# PG 18:1_18:3

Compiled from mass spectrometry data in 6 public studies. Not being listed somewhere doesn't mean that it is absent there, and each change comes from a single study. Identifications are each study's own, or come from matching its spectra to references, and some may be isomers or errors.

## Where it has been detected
liver (Mus musculus); 2 studies
skeletal muscle (Danio rerio); 1 study
RCC4 cells (Homo sapiens); 1 study
white adipose tissue (Myotis lucifugus); 1 study

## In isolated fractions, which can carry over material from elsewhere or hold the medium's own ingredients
skeletal muscle, mitochondria (Mus musculus); 1 study

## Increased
liver of adult male mice | chronic 10% CCl4 vs olive oil control | 1.7-fold (n=6)